**Mus musculus Tnfrsf13b (Tumor necrosis factor receptor superfamily member 13B)**

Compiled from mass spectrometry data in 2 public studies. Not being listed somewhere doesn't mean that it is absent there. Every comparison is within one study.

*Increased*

* primary B cells from mouse lymph nodes, activated in culture; LPS + IL-4 stimulation vs naive: 7.9× (n=3)
* CD19+ B cells sorted from lymph nodes of adult C57BL/6 mice; LPS and IL-4 (24 h) vs naive: 7.9× (n=3)
* B cells purified from lymph nodes of adult C57BL/6 mice; anti-CD40 (40 h) vs naive: 3.1× (n=3)
* B cells purified from lymph nodes of adult C57BL/6 mice; anti-IgM (40 h) vs naive: 6× (n=3)
* B cells purified from lymph nodes of adult C57BL/6 mice; anti-IgM + anti-CD40 (40 h) vs naive: 3.7× (n=3)
* B cells purified from lymph nodes of adult C57BL/6 mice; anti-IgM + anti-CD40 + IL-4 (40 h) vs naive: 1.7× (n=3)
* B cells purified from lymph nodes of adult C57BL/6 mice; anti-IgM + IL-4 (40 h) vs naive: 2.6× (n=3)

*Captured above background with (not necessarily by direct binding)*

* Strep-Tactin pull-downs from LPS-activated primary mouse splenic B cells; BAFFR-Twin-Strep pull-down vs untagged wild-type control pull-down, both stimulated with BAFF for 15 min: quantified only in BAFFR + BAFF (n=3)